Trypanosoma cruzi TCDM_11729, Retrotransposon hot spot (RHS) protein

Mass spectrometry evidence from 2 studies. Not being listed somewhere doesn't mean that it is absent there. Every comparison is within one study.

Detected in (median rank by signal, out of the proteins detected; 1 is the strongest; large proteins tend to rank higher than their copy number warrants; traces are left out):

* cultured cells (Trypanosoma cruzi with Rattus norvegicus) | no. 690 of 3100 (1 study)
* cultured cells | no. 850 of 3400 (2 studies, 700 to 1000)

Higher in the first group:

* amastigotes vs epimastigotes — Trypanosoma cruzi Sylvio X10 amastigotes purified from infected H9-C2 cardiomyocyte cultures vs Trypanosoma cruzi Sylvio X10 epimastigotes from axenic culture — 1.4x (n=4)